RHD Blood group Rh(D) polypeptide in Homo sapiens [Q02161]

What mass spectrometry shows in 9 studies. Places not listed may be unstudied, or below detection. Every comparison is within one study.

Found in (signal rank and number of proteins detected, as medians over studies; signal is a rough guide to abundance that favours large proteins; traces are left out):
blood: rank 150 of 3400 (1 study)
infected red blood cells (Plasmodium falciparum with Homo sapiens): rank 400 of 1900 (1 study)
anterior lens capsule: rank 1900 of 5500 (1 study)
head and neck squamous cell carcinoma tumor: rank 4800 of 9200 (1 study)
ovarian tumor: rank 5400 of 8900 (1 study)

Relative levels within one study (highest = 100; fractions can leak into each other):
stromal vascular fraction 100, white adipose tissue 23

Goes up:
ATP6V1E1 knockdown vs non-targeting control — lysosomes isolated by Lyso-IP from human K562 CRISPRi cells (total lysosomal extract) — 3.4x (n=3)
2 days after wounding vs 1 day after wounding — full-thickness skin biopsies from leg wounds of healthy older adults — 2.6x (n=14)
7 days after wounding vs 1 day after wounding — full-thickness skin biopsies from leg wounds of healthy older adults — 2.6x (n=14)

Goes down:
large cell carcinoma vs adenocarcinoma — early-stage non-small cell lung cancer tumours — 1.4x (n=22)

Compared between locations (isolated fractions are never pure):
whole adipose tissue vs stromal vascular fraction — Homo sapiens — 4.2x lower (n=7)